Bos taurus HAT1 (Histone acetyltransferase type B catalytic subunit) [A0A3S5ZPM2]

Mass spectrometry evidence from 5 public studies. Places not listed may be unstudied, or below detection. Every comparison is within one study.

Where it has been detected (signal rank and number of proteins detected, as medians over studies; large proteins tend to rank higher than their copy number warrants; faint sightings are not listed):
* submandibular gland [no. 1300 of 3100 (1 study)]
* blastocyst [no. 1500 of 2300 (1 study)]
* myoblasts [no. 2200 of 4800 (1 study)]
* rumen epithelium [no. 1900 of 3000 (1 study)]
* testis [no. 2700 of 4400 (1 study)]